EG:BACR7A4.20 protein (Dmel\CG3706) in Drosophila melanogaster

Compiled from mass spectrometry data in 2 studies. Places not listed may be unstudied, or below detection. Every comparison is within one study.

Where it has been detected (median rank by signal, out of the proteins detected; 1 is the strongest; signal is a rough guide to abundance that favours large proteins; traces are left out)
- larva | no. 2500 of 5000 (1 study)
- prepupa | no. 4500 of 6900 (1 study)

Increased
- POLγ exonuclease-deficient mtDNA mutator vs tamas wild-type control — whole third instar Drosophila melanogaster larvae — 3.3× (n=4)